Plasmodium falciparum PF3D7_0909800, Small nuclear ribonucleoprotein Sm D3

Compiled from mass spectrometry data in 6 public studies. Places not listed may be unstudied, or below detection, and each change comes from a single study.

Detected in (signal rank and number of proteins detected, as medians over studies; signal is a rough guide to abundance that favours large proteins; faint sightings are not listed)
* gametocytes  #490 of 4300 (1 study)
* cultured cells  #460 of 3800 (2 studies, 450 to 470)
* asexual blood stage (Plasmodium falciparum with Homo sapiens)  #600 of 5900 (1 study)
* cultured cells (Plasmodium falciparum with Homo sapiens)  #1500 of 2500 (1 study)

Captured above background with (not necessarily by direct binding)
* anti-GFP immunoprecipitates from soluble extracts of Plasmodium falciparum 3D7 late trophozoites and schizonts | GEXP15-HA-GFP IP vs parental strain IP | 4.4-fold (n=3)
* streptavidin pull-downs from schizont-stage Plasmodium falciparum NF54 parasites cultured in human erythrocytes | PfSAMS-GFP-BirA pull-down vs wild-type NF54 control pull-down | quantified only in PfSAMS BioID (n=3)